## C-4 methylsterol oxidase ERG25 (ERG25), Saccharomyces cerevisiae

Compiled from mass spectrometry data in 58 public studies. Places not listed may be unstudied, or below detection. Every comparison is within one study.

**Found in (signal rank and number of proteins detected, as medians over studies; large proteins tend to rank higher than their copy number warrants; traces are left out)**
cultured cells	rank 1300 of 3200 (48 studies, middle half 950 to 1700)

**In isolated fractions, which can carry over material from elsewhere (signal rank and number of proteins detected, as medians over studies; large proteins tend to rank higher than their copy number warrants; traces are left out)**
cultured cells, 6,000 g pellet	rank 200 of 4000 (1 study)
cultured cells, 1,000 g pellet	rank 340 of 3900 (1 study)
cultured cells, 12,000 g pellet	rank 350 of 3600 (1 study)
cultured cells, 3,000 g pellet	rank 380 of 3900 (1 study)
cultured cells, ER membranes, Rtn1 immunoisolation	rank 310 of 1600 (1 study)
cultured cells, insoluble fraction	rank 530 of 2800 (1 study)
cultured cells, nucleus	rank 750 of 3300 (1 study)
cultured cells, vacuolar membrane	rank 680 of 2600 (1 study)
cultured cells, 24,000 g pellet	rank 840 of 3400 (1 study)
cultured cells, chromatin	rank 960 of 4000 (1 study)
cultured cells, mitochondria	rank 910 of 3500 (2 studies, 690 to 1100)

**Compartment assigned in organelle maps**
endoplasmic reticulum	yeast cells

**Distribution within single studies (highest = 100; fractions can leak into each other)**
fractions of cultured cells: ER membranes, Rtn1 immunoisolation 100, carbonate-washed membranes 21, crude membranes 8, whole 3
fractions of cultured cells: 6,000 g pellet 100, 1,000 g pellet 61, 3,000 g pellet 57, 12,000 g pellet 39, down to 78,000 g pellet 1

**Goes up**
nitrogen limitation (C/N 50) vs carbon limitation [Saccharomyces cerevisiae chemostat cultures at dilution rate 0.2 per hour]: 1.4x (n=2)
12 °C vs 30 °C [Saccharomyces cerevisiae bioethanol strain Ethanol Red grown in anaerobic glucose-limited chemostats]: 3.3x (n=3)
41°C for 4 h vs 25°C, in wild-type [Saccharomyces cerevisiae BY4741 cells grown in YPD]: 1.6x (n=3)

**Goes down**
tunicamycin (4 h) vs untreated [wild-type Saccharomyces cerevisiae cells grown in SCD medium]: 2.4x (n=4)
42 °C for 60 min vs 25 °C, Hsf1-depleted Msn2/4-deleted cells [Saccharomyces cerevisiae cells]: 1.7x (n=3)
Hsf1 depletion with Msn2/Msn4 deletion vs wild type, at 42 °C for 60 min [Saccharomyces cerevisiae cells]: quantified only in WT soluble 42C (n=3)
42 °C for 30 min vs 25 °C, Hsf1-depleted Msn2/4-deleted cells [Saccharomyces cerevisiae anchor-away strain cells]: 1.5x (n=3)
atg13 deletion vs wild type, both under nitrogen starvation [Saccharomyces cerevisiae W303-derived yeast cells]: 1.6x (n=3)
atg13 pho81 double deletion vs wild type, both under nitrogen starvation [Saccharomyces cerevisiae W303-derived yeast cells]: 1.6x (n=3)
desiccated and rehydrated soluble fraction vs total lysate [clarified lysate of Saccharomyces cerevisiae BY4742 cells from log-phase culture]: 6.3x (n=3)
8 mM DTT (2 h) vs untreated [whole-cell homogenate of Saccharomyces cerevisiae (strain SSY122) cells grown in SCD medium]: 1.8x (n=3)
ethanol vs glucose as carbon source, wild type [Saccharomyces cerevisiae cells]: 1.8x (n=4)

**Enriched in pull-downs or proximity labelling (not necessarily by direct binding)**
ALFA-tagged Lcb1 pull-down vs untagged control pull-down [anti-ALFA pull-downs from Saccharomyces cerevisiae cells]: 3.4x (n=3)